Metabolites released by Escherichia coli Nissle into a chemically defined medium

Escherichia coli Nissle 1917, a probiotic gut strain, was grown anaerobically for 20 hours at 37 °C in the chemically defined medium ZMB1. The cell-free spent medium was then compared with uninoculated medium by HILIC LC-MS/MS in positive mode. Compounds that appear or rise in the spent medium are products the bacterium released, and compounds that fall are nutrients it consumed.

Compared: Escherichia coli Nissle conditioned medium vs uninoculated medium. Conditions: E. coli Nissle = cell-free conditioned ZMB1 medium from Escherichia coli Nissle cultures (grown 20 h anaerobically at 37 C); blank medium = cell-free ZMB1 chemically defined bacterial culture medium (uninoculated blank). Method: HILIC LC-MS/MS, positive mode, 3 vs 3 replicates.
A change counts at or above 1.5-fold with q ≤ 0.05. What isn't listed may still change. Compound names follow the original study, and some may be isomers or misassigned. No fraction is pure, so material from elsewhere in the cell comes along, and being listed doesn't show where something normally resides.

Of 29 compounds compared, 2 were higher and none lower in “E. coli Nissle” than in “blank medium”.

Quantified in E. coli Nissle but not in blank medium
  GABA — 3/3 replicates
  Crotonic acid — 3/3 replicates

GABA is the inhibitory neurotransmitter made by decarboxylating glutamate, and E. coli carries glutamate decarboxylases that it uses to resist acid. Crotonate is an unsaturated four-carbon acid linked to short-chain fatty acid and butyrate metabolism.